## Small ribosomal subunit protein eS27w (RPS27D), Arabidopsis thaliana [Q8L953]

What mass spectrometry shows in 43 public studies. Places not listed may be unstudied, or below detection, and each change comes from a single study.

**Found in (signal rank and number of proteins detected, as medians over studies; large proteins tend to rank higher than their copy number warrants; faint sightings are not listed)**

mature pollen  no. 100 of 3700 (1 study)
embryo  no. 200 of 1900 (1 study)
cultured cells  no. 340 of 4700 (2 studies, 130 to 540)
root  no. 430 of 4500 (5 studies, 250 to 1800)
seed  no. 660 of 7800 (1 study)
dry seed  no. 610 of 2800 (1 study)
rosette  no. 650 of 3100 (4 studies, 220 to 1300)
seedling  no. 790 of 4300 (13 studies, middle half 600 to 1600)
shoot  no. 880 of 3700 (3 studies, 320 to 1100)
whole plant  no. 1100 of 4600 (5 studies, 650 to 1300)
seedling (Arabidopsis thaliana with Actinacidiphila bryophytorum)  no. 1100 of 2400 (1 study)
seedling (Arabidopsis thaliana with Actinacidiphila cocklensis)  no. 1100 of 2400 (1 study)
leaf  no. 1900 of 3200 (3 studies, 1100 to 2200)

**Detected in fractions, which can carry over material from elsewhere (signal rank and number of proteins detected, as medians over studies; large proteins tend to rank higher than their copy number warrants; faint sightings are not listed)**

seed, polysomes  no. 220 of 5300 (1 study)
root, plasma membrane  no. 440 of 4800 (1 study)
seed, monosomes  no. 560 of 6300 (1 study)
leaf, membranes  no. 670 of 2600 (1 study)

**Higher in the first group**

8 h high light vs normal light, in leaves of 5-week-old Arabidopsis thaliana Col-0 plants: 2× (n=4)
8 h high light vs normal light, in deg1 mutant, in leaves of 5-week-old Arabidopsis thaliana Col-0 plants: 1.7× (n=4)
48 h vs 26 h after imbibition, in seeds of Arabidopsis thaliana Col-0: 9.3× (n=3)

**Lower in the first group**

72 h vs 48 h after imbibition, in seeds of Arabidopsis thaliana Col-0: 16× (n=3)
Cvi-0 vs Col-0, imbibed seeds, monosomal fraction, in seeds of Arabidopsis thaliana accession Cvi-0 vs seeds of Arabidopsis thaliana accession Col-0: 6.1× (n=3)
Cvi-0 vs Col-0, imbibed seeds, polysomal fraction, in seeds of Arabidopsis thaliana accession Cvi-0 vs seeds of Arabidopsis thaliana accession Col-0: 5× (n=3)
rof2 mutant vs wild type, both after heat acclimation at 37 °C, in rof2 mutant Arabidopsis thaliana seedlings vs wild-type Arabidopsis thaliana seedlings: quantified only in WT heat (n=3)

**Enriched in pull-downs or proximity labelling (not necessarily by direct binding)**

YFP-RH3 pull-down vs untransformed control, Pst DC3000 (HopZ1a) inoculated, in anti-GFP pull-downs from leaves of adult Arabidopsis thaliana plants inoculated with Pseudomonas syringae pv. tomato DC3000 (HopZ1a): quantified only in RH3 HopZ1a (n=3)
3HA-FBW2 pull-down in ago1-27 mutant vs Col-0 control, in anti-HA immunoprecipitates from Arabidopsis thaliana seedlings: 4.5× (n=4)
RGA-TurboID pull-down vs GFP-TurboID control, in streptavidin pull-downs from Arabidopsis thaliana seedlings expressing RGA-TurboID vs streptavidin pull-downs from Arabidopsis thaliana seedlings expressing GFP-TurboID: 2.1× (n=3)